Homo sapiens KIF16B – Kinesin-like protein KIF16B

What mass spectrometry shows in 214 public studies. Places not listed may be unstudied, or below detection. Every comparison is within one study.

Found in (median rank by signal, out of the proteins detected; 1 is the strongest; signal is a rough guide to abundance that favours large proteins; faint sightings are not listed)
  pelvis bone marrow  #430 of 5500 (1 study)
  cardiac organoids  #530 of 6600 (1 study)
  K029A cells  #590 of 6600 (1 study)
  vertebra bone marrow  #580 of 5400 (1 study)
  medulloblastoma  #780 of 7200 (1 study)
  HCCLM3 cells  #1400 of 5800 (1 study)
  Purkinje cells  #1100 of 3400 (1 study)
  A-498 cells  #1800 of 7400 (1 study)
  pelvis  #1600 of 5400 (1 study)
  skull bone marrow  #1500 of 4300 (1 study)
  OV231 cells  #2100 of 7200 (1 study)
  MFM223 and MDA-MB-231 cells  #2200 of 6900 (1 study)
  BT-20 cells  #2400 of 8100 (1 study)
  OVSAHO cells  #1900 of 5000 (1 study)
  EGI-1 cells  #2100 of 5800 (1 study)
  D283 Med cells  #2700 of 9600 (1 study)
  EBC-1 cells  #2300 of 7100 (1 study)
  NCI-H1975 cells  #2500 of 7900 (1 study)
  IGROV1 cells  #2200 of 5200 (1 study)
  cultured breast cell line  #2600 of 6900 (1 study)
  22Rv1 cells  #2700 of 7000 (2 studies, 2500 to 2900)
  SK-OV-3 cells  #2300 of 4900 (1 study)
  MEL202 R625G-DEG cells  #2900 of 7900 (1 study)
  intermediate monocytes  #2100 of 4100 (1 study)
  vertebra  #2500 of 5700 (1 study)
  Ramos cells  #2700 of 6800 (1 study)
  PSN1 cells  #3200 of 8900 (1 study)
  A431 cells  #3000 of 7900 (1 study)
  Jurkat cells  #3000 of 7500 (5 studies, 2100 to 5600)
  KURAMOCHI cells  #2500 of 5100 (1 study)
  colorectal cancer organoids  #2800 of 6200 (1 study)
  BLM cells  #3100 of 7700 (1 study)
  AsPC-1 cells  #2900 of 6700 (1 study)
  GP2d cells  #3000 of 6700 (1 study)
  MD55A3 cells  #3200 of 7700 (1 study)
  3D bone model  #2100 of 3300 (1 study)
  K562 cells  #3200 of 7800 (4 studies, 3100 to 4100)
  pancreatic cancer cells  #2900 of 6300 (1 study)
  H460 cells  #3000 of 6500 (1 study)
  HEK293 cells  #3400 of 8200 (9 studies, middle half 3200 to 4100)
  mesenchymal stem cells  #3000 of 6300 (1 study)
  SK-MEL-28 cells  #3900 of 11000 (1 study)
  SK-MEL-147 cells  #3400 of 8000 (1 study)
  ES-2 cells  #2600 of 4800 (1 study)
  temporal cortex  #2500 of 4300 (1 study)
  NIH:OVCAR-3 cells  #2700 of 4900 (1 study)
  VCaP cells  #3300 of 7100 (1 study)
  heart left ventricle  #2800 of 5300 (2 studies, 1500 to 4200)
  low-grade serous ovarian cancer cells  #2300 of 3400 (1 study)
  A549 cells (Homo sapiens with Influenza A virus)  #3700 of 8800 (2 studies, 2500 to 4900)
  451Lu cells  #2500 of 4000 (1 study)
  NALM-6 cells  #3600 of 8100 (1 study)
  CaOV3 cells  #2900 of 5000 (1 study)
  SK-MEL-2 cells  #3300 of 6600 (1 study)
  JHOC-5 cells  #3400 of 6900 (2 studies, 1700 to 5100)
  valve interstitial cells  #3600 of 7600 (1 study)
  kidney tubular epithelial cells  #4000 of 9200 (1 study)
  substantia nigra  #3000 of 5200 (1 study)
  OVCAR-3 cells  #4000 of 8700 (2 studies, 2100 to 5800)
  PC-3 cells  #3700 of 7600 (3 studies, 3600 to 5200)
  adrenal gland  #3600 of 6900 (2 studies, 3400 to 3700)
  LS180 cells  #4500 of 11000 (1 study)
  DU145 cells  #3300 of 6000 (1 study)
  A375R cells  #3200 of 5600 (1 study)
  LPS141 cells  #3500 of 6600 (1 study)
  prostate cancer organoids  #3600 of 7100 (1 study)
  LS1034 cells  #3800 of 7900 (1 study)
  MDA-MB-468 cells  #4100 of 8800 (2 studies, 3700 to 4500)
  mesangial cells  #3600 of 6800 (1 study)
  melanoma  #3800 of 7400 (2 studies, 3100 to 4600)
  NCI-H660 cells  #4300 of 9500 (1 study)
  HEK293 Flp-In cells  #4100 of 8400 (1 study)
  BT-474 cells  #3500 of 5800 (4 studies, 1100 to 3800)
  OV81.2 cells  #3900 of 7200 (1 study)
  NCI-H2030 cells  #3600 of 6200 (1 study)
  HAP1 cells  #3900 of 7200 (7 studies, 1900 to 4900)
  A549-ACE2 cells  #3600 of 6300 (1 study)
  glioma stem cells  #4200 of 8500 (2 studies, 2700 to 5800)
  A549-ACE2 cells (Homo sapiens with Severe acute respiratory syndrome coronavirus 2)  #3700 of 6300 (1 study)
  induced pluripotent stem cells  #4100 of 8100 (3 studies, 4100 to 4700)
  trophectoderm-like cells  #4300 of 8600 (1 study)
  iPSC-derived macrophages  #4400 of 9100 (1 study)
  intestinal organoid monolayers (Homo sapiens with microbial community)  #3700 of 6300 (1 study)
  HEK293T cells  #3900 of 7200 (7 studies, 2000 to 5400)
  293T cells (Homo sapiens with Severe acute respiratory syndrome coronavirus 2)  #4100 of 7600 (1 study)
  embryonic stem cells  #4500 of 9200 (2 studies, 3800 to 5300)
  KBM-7 cells  #4100 of 7500 (1 study)
  patient-derived tumoroids  #3900 of 6600 (1 study)
  head and neck squamous cell carcinoma tumor  #4600 of 9200 (1 study)
  SW1463 cells  #4400 of 8600 (1 study)
  A375 cells  #4300 of 8100 (3 studies, 2500 to 4900)
  293T cells  #4200 of 7600 (1 study)
  KM12 cells  #3900 of 6700 (1 study)
  HFFF-TERT fibroblasts (Homo sapiens with Human betaherpesvirus 5)  #4300 of 7800 (1 study)
  embryoid bodies  #4700 of 9500 (1 study)
  KCNR cells  #4500 of 8700 (1 study)
  Ishikawa cells  #4000 of 6800 (1 study)
  A549 cells (Homo sapiens with Human adenovirus C serotype 5)  #3600 of 5600 (1 study)
  cerebral organoids  #4000 of 6800 (2 studies, 3900 to 4200)
  urothelial cells (Homo sapiens with BK polyomavirus)  #4300 of 7500 (1 study)
  N/TERT-1 keratinocytes  #4100 of 6900 (1 study)
  prostate cancer cells  #4800 of 9600 (1 study)
  synovial membrane  #4100 of 7000 (1 study)
  HepG2 cells  #4400 of 7800 (8 studies, middle half 3900 to 4700)
  urothelial cells  #4300 of 7500 (1 study)
  SH-SY5Y cells  #4600 of 8700 (5 studies, 4300 to 6000)
  LNCaP cells  #4100 of 6600 (3 studies, 3400 to 5400)
  PANC-1 cells  #4200 of 7100 (2 studies, 4100 to 4400)
  SW1990 cells  #4200 of 7000 (1 study)
  Huh7 cells (Homo sapiens with SARS coronavirus)  #4000 of 6500 (1 study)
  Hs 578T cells  #3700 of 5500 (1 study)
  SW620 cells  #4100 of 6800 (3 studies, 3200 to 5000)
  induced hepatocytes  #3800 of 5900 (1 study)
  RKO cells  #4300 of 7300 (3 studies, 3700 to 5000)
  iPSC-derived astrocytes  #4200 of 6900 (2 studies, 3700 to 4700)
  dermal fibroblasts  #4300 of 7100 (2 studies, 3800 to 4700)
  MCF7 cells  #4300 of 7200 (9 studies, middle half 2300 to 4900)
  HaCaT cells (Homo sapiens with Human alphaherpesvirus 1)  #3900 of 5800 (1 study)
  U2OS cells  #5000 of 9300 (2 studies, 4400 to 5600)
  Huh7 cells (Homo sapiens with Severe acute respiratory syndrome coronavirus 2)  #4500 of 7600 (1 study)
  KYSE-270 cells  #4700 of 8300 (1 study)
  HCT116 cells  #5200 of 9900 (2 studies, 5100 to 5300)
  renal proximal tubular epithelial cells  #4500 of 7500 (1 study)
  Merkel cell carcinoma xenograft tumor (Homo sapiens with Mus musculus)  #5400 of 11000 (1 study)
  A549 cells  #4500 of 7400 (16 studies, middle half 3800 to 4800)
  KM12C cells  #4300 of 6800 (1 study)
  SEM cells  #4800 of 8100 (1 study)
  Huh7 cells  #4600 of 7600 (5 studies, 3900 to 5000)
  KM12SM cells  #4300 of 6700 (1 study)
  renal proximal tubular epithelial cells (Homo sapiens with BK polyomavirus)  #4600 of 7500 (1 study)
  WM239A cells  #4600 of 7200 (1 study)
  A549 cells (Homo sapiens with Simian adenovirus Y25 with Severe acute respiratory syndrome coronavirus 2)  #4300 of 6400 (1 study)
  kidney  #4300 of 6400 (1 study)
  mammary xenograft tumor (Homo sapiens with Mus musculus)  #4900 of 8300 (1 study)
  LNCaP AI cells  #4500 of 6700 (1 study)
  MAST109 cells  #5100 of 8700 (1 study)
  IMR-90 cells  #4800 of 7500 (1 study)
  SUM159PT cells  #4400 of 6400 (1 study)
  HaCaT cells  #4900 of 7700 (2 studies, 4000 to 5700)
  SW480 cells  #4800 of 7400 (2 studies, 4100 to 5500)
  transplanted colon organoids  #4600 of 6700 (1 study)
  HFFF-TERT fibroblasts (Homo sapiens with human cytomegalovirus)  #4800 of 7300 (1 study)
  LM2 cells  #4800 of 7400 (1 study)
  A549-hACE2 cells (Homo sapiens with Severe acute respiratory syndrome coronavirus 2)  #4700 of 6700 (1 study)
  BT-549 cells  #4900 of 7500 (1 study)
  colon goblet cells  #4700 of 6800 (1 study)
  Mast97 cells  #5400 of 8700 (1 study)
  1321N1 cells  #6000 of 11000 (1 study)
  colon organoids  #5000 of 7400 (1 study)
  HT-29 cells  #5600 of 9100 (3 studies, 4200 to 5900)
  foreskin fibroblasts  #5000 of 7200 (1 study)
  H441 cells  #5200 of 7600 (1 study)
  MDA-MB-231 cells  #5300 of 7700 (5 studies, 2600 to 6400)
  LP-1 cells  #5600 of 8100 (1 study)
  MIA PaCa-2 cells  #5700 of 8600 (1 study)
  colorectal tumor  #6300 of 10000 (1 study)

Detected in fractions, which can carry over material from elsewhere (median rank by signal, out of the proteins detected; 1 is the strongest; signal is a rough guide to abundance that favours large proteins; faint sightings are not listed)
  RS4;11 cells, cell surface  #620 of 2600 (1 study)
  REH cells, cell surface  #580 of 2300 (1 study)
  angular gyrus, sarkosyl-insoluble fraction  #1400 of 7500 (1 study)
  A549 cells, late endosomes (Homo sapiens with Influenza A virus)  #1800 of 7200 (1 study)
  A549 cells, early endosomes (Homo sapiens with Influenza A virus)  #1900 of 7400 (1 study)

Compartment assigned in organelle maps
  endoplasmic reticulum (UniProt gives cytoplasm and cytoskeleton)  A549 cells
  peroxisome (UniProt gives cytoplasm and cytoskeleton)  U2OS cells
  nucleus (UniProt gives cytoplasm and cytoskeleton)  NCI-H1975 cells
  Golgi apparatus, including endosome and lysosome  HCC827 cells

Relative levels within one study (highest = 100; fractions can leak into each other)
  SK-BR-3 cells 100, HCC1569 cells 91, HCC70 cells 61, LCC2 cells 60, down to HCC1187 cells 38
  HCC1419 cells 100, BT-20 cells 44, HCC38 cells 42, T47D cells 41, down to MDA-MB-157 cells 25
  SUM185PE cells 100, MDA-MB-468 cells 62, HCC1599 cells 47, MDA-MB-453 cells 44, down to BT-549 cells 36
  embryoid bodies 100, embryonic stem cells 36, foreskin fibroblasts 33
  REH cells cell surface 100, RS4;11 cells cell surface 74, EBV B lymphoblastoid cells cell surface 59
  MHH-CALL-4 cells 100, NALM-16 cells 84, Kasumi-10 cells 63, COG-LL-394h cells 57, down to MOLT-3 cells 8
  REH cells 100, NALM-16 cells 62, MHH-CALL-2 cells 59, RCH-ACV cells 50, down to MOLT-3 cells 11
  AsPC-1 cells 100, SW1990 cells 40, PANC-1 cells 35, HPAC cells 14, down to Panc 10.05 cells 2

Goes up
  22Rv1 prostate cancer cells vs benign RWPE-1 cells, both in MEM, in human 22Rv1 prostate cancer cells vs human RWPE-1 benign prostate epithelial cells: 1.6-fold (n=3)
  doxycycline-induced EWSR1-FLI1 knockdown vs untreated, in human A673 Ewing sarcoma cells with doxycycline-inducible EWSR1-FLI1 shRNA: 1.6-fold (n=3)
  differentiated cells vs stem cells, in differentiated epithelial cells of human colon organoids grown in vitro vs stem cells of human colon organoids grown in vitro: 2.2-fold (n=3)
  Torin plus ATR inhibitor vs Torin alone, in cultured human cells (FamB set): 2-fold (n=4)
  FBL knockdown vs scrambled control, 48 h, in cultured human cells: 1.3-fold (n=3)
  FBL knockdown vs scrambled control, 96 h, in cultured human cells: 1.3-fold (n=3)
  embryoid body differentiation vs undifferentiated stem cells, in embryoid bodies differentiated from human H9 embryonic stem cells vs human H9 embryonic stem cells: 1.3-fold (n=3)
  embryoid body differentiation vs undifferentiated stem cells, in embryoid bodies differentiated from human HS980 embryonic stem cells vs human HS980 embryonic stem cells: 2.8-fold (n=3)
  HCMV infection (72 h) vs mock, in ZAP knockout cells, in human HFF-1 foreskin fibroblasts: quantified only in KO HCMV 72h (n=4)
  induced hepatocytes vs iPSCs, both control, in induced hepatocytes differentiated from human iPSCs in culture vs human induced pluripotent stem cells: 1.6-fold (n=5)
  day 2 vs day 0 of neuronal differentiation, in H9 human embryonic stem cells differentiating into induced neurons by NGN2 induction: 1.5-fold (n=2)
  FAM134A/B/C, TEX264 and CCPG1 quintuple knockout vs wild type, in day-12 induced neurons derived from human H9 embryonic stem cells: 1.3-fold (n=3)
  day 4 of differentiation vs day 0 iPSCs, in human Ff-I01 iPSCs differentiated into hepatocyte-like cells in 2D culture: 2.1-fold (n=2)
  day 7 of differentiation vs day 0 iPSCs, in human Ff-I01 iPSCs differentiated into hepatocyte-like cells in 2D culture: 2.1-fold (n=3)
  day 9 of differentiation vs day 0 iPSCs, in human Ff-I01 iPSCs differentiated into hepatocyte-like cells in 2D culture: 2.1-fold (n=3)
  day 11 of differentiation vs day 0 iPSCs, in human Ff-I01 iPSCs differentiated into hepatocyte-like cells in 2D culture: 2.4-fold (n=3); this study has 3 more such comparisons
  basal-out suspension culture vs Matrigel culture, both in differentiation medium for 6 days, in human jejunal enteroids derived from adult stem cells: 3.4-fold (n=4)
  apical-out suspension culture vs Matrigel culture, both in differentiation medium for 6 days, in human jejunal enteroids derived from adult stem cells: 4.5-fold (n=4)
  doxycycline-induced EWSR1-FLI1 knockdown vs untreated, in human POE Ewing sarcoma cells with doxycycline-inducible EWSR1-FLI1 shRNA: 1.6-fold (n=3)
  SW620 vs SW480 cells, in human SW620 colorectal adenocarcinoma cells vs human SW480 colorectal adenocarcinoma cells: 1.4-fold (n=3)

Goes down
  cisplatin vs dimethylformamide vehicle, in human A549 lung carcinoma cells: 1.7-fold (n=5)
  tubercidin vs DMSO, SARS-CoV-2 infected, in human A549-ACE2 cells: quantified only in SARS-CoV-2 DMSO (n=4)
  LYSET knockout vs wild type, in lysosomes purified from human HEK293T cells: 2.2-fold (n=3)
  10 µM DUBTAC A1 (48 h) vs DMSO, in human Huh7 cells: 2.5-fold (n=3)
  replicative senescent vs proliferative, in NP-40-insoluble fraction of human IMR90 lung fibroblasts: 1.6-fold (n=4)
  replicative senescent vs proliferative, both ATP-supplemented, in NP-40-insoluble fraction of human IMR90 lung fibroblasts: 2.3-fold (n=4)
  day 12 vs day 0 of neuronal differentiation, in H9 human embryonic stem cells differentiating into induced neurons by NGN2 induction: 1.3-fold (n=2)
  day 60 vs day 5 of maturation, cTnC D65A mutant, in human iPSC-derived cardiomyocytes: quantified only in D65A day 5 (n=3)
  chronic BRAF-inhibitor resistant vs parental, both DMSO-treated, in human K029A melanoma cells: 2.2-fold (n=3)
  large cell neuroendocrine carcinoma vs adenocarcinoma, in early-stage non-small cell lung cancer tumours: 1.3-fold (n=10)
  tamoxifen-resistant (TAMR) vs parental, both serum-starved and unstimulated, in human MCF7 breast cancer cells: 1.7-fold (n=3)
  FT709 (10 µM, 24 h) vs DMSO, in human MiaPaCa-2 pancreatic cancer cells: 3.5-fold (n=6)
  E14 (1 µM, 18 h) vs DMSO, in human MM.1S multiple myeloma cells: 1.8-fold (n=4)

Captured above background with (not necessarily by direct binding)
  DOR-APEX2 pull-down vs cytoplasmic GFP-APEX2 pull-down, both with non-targeting siRNA, in streptavidin pull-downs of APEX2-biotinylated proteins from human HEK293 Flp-In cells: 2.2-fold (n=3)
  APEX2-ULK1 vs APEX2 alone, both with non-targeting siRNA, in APEX2 proximity-labelling streptavidin pull-downs from human HEK293 Flp-In T-REx cells: quantified only in APEX2-ULK1, control siRNA (n=3)
  HA-miniTurboID-DPP9 S730A pull-down vs cells without bait, both with thapsigargin, in streptavidin pull-downs of biotinylated proteins from human HEK293 DPP9 knockout Flp-In T-REx cells: 6.1-fold (n=2)
  TurboID-TMEM192 vs cytosolic TurboID-NES, both after starvation and replenishment, in streptavidin pull-downs of biotinylated proteins from human Flp-In T-REx 293 cells expressing TurboID fusions: 13-fold (n=3)
  PSMA4-BirA* pull-down vs BirA* alone, in streptavidin pull-downs from human HEK293T (Flp-In T-REx 293) cells with tetracycline-induced expression of the biotin ligase BirA*, grown with biotin: 2.5-fold (n=4)
  lysosomal APEX2 (LAMP1) vs cytosolic APEX2 (NES), in streptavidin pull-downs of APEX2-biotinylated proteins from human HEK293T cells: 8-fold (n=3)
  late endosome/lysosome APEX2 (LAMTOR1) vs cytosolic APEX2 (NES), in streptavidin pull-downs of APEX2-biotinylated proteins from human HEK293T cells: 2.9-fold (n=3)
  SORL1 pull-down vs IgG control, in immunoprecipitates from human THP-1 monocytic cell lysates: quantified only in SORL1 IP (n=2)
  APEX2-ULK1 wild type vs APEX2 alone, both tethered to mitochondria, in APEX2 proximity-labelling streptavidin pull-downs from human U2OS Flp-In T-REx cells expressing mitochondria-anchored FRB-FIS1: quantified only in ULK1 wild-type (n=3)

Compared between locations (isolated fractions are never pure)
  nucleus vs cytosol, resting cells, in Homo sapiens CD4+ T cells: 1.4-fold lower (n=3)
  membrane/organelle fraction vs cytosol, resting cells, in Homo sapiens CD4+ T cells: 1.6-fold lower (n=3)
  skull vs pelvis, in Homo sapiens: 2.2-fold lower (n=15)

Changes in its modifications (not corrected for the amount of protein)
  S1100 phosphorylation (Q96L93): 10% serum (10 min) vs untreated, in human HepG2 cells: 2-fold higher (n=4)
  S1172 phosphorylation (Q96L93): 10% serum (10 min) vs untreated, in human HaCaT cells: 4.1-fold higher (n=4)
  S1172 phosphorylation (Q96L93): 10% serum (10 min) vs untreated, in human HepG2 cells: 3.1-fold higher (n=4)
  S1172 phosphorylation (Q96L93): lapatinib (24 h) vs DMSO, in human OE19 oesophageal adenocarcinoma cells: 2.8-fold higher (n=3)
  S566 phosphorylation (Q96L93): 10% serum (10 min) vs untreated, in human cardiac myocytes (HCM) in culture: 1.6-fold higher (n=4)
  S566 phosphorylation (Q96L93): 10% serum (10 min) vs untreated, in human HepG2 cells: 1.6-fold higher (n=4)
  S575 phosphorylation (Q96L93): 10% serum (10 min) vs untreated, in human ML-1 cells: 2-fold lower (n=4)
  S575 phosphorylation (Q96L93): vvDD-IL2 vaccinia virus infection vs mock, in human PANC-1 pancreatic carcinoma cells: 1.6-fold lower (n=4)
  S575 phosphorylation (Q96L93): 4 days vs 0 min of differentiation, in human pluripotent stem cells differentiating into cerebral organoids: 1.5-fold lower (n=4)
  S575 phosphorylation (Q96L93): 8 days vs 0 min of differentiation, in human pluripotent stem cells differentiating into cerebral organoids: 1.3-fold lower (n=4)
  S582 phosphorylation (Q96L93): 10% serum (10 min) vs untreated, in human cardiac myocytes (HCM) in culture: 27-fold lower (n=4)
  S582 phosphorylation (Q96L93): 10% serum (10 min) vs untreated, in human ML-1 cells: 1.7-fold lower (n=4)
  S582 phosphorylation (Q96L93): lapatinib (24 h) vs DMSO, in human OE19 oesophageal adenocarcinoma cells: 1.5-fold higher (n=3)
  S657 phosphorylation (Q96L93): 30 min anti-IgM stimulation vs unstimulated, both with DMSO solvent, in human BL-2 Burkitt lymphoma cells: 1.9-fold higher (n=2)
  T1024 phosphorylation (Q96L93): 10% serum (10 min) vs untreated, in human HepG2 cells: 13-fold higher (n=4)
  Y1069 phosphotyrosine (Q96L93): BTK L528W vs wild-type BTK, both DMSO-treated, in human TMD8 lymphoma cells expressing BTK: 1.5-fold higher (n=2)
  Y1069 phosphotyrosine (Q96L93): pirtobrutinib vs DMSO in wild-type BTK cells, in human TMD8 lymphoma cells expressing BTK: 2.3-fold higher (n=2)
  Y1069 phosphotyrosine (Q96L93): pirtobrutinib vs DMSO in BTK L528W cells, in human TMD8 lymphoma cells expressing BTK: 1.6-fold higher (n=3)